== ACBD5 Acyl-CoA-binding domain-containing protein 5, Sus scrofa [A0A286ZLW3] ==

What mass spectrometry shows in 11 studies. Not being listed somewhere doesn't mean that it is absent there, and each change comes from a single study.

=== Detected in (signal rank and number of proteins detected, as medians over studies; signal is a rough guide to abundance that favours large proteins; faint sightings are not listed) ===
endometrium: no. 800 of 5100 (1 study)
cecum: no. 1100 of 3500 (1 study)
liver: no. 1100 of 3700 (2 studies, 880 to 1300)
pancreas: no. 1900 of 6500 (2 studies, 1500 to 2400)
caudate nucleus: no. 1900 of 5100 (1 study)
jejunum: no. 1600 of 3500 (1 study)
duodenum: no. 1800 of 3500 (1 study)
kidney: no. 2000 of 3300 (1 study)
cerebral cortex: no. 2700 of 4600 (1 study)
pancreatic ductal organoids: no. 4200 of 8300 (1 study)
lung: no. 4100 of 6100 (1 study)

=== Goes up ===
6 months vs 0 months old, large-body Lijiang pigs — longissimus dorsi muscle of large-body Lijiang pigs — 1.8x (n=3)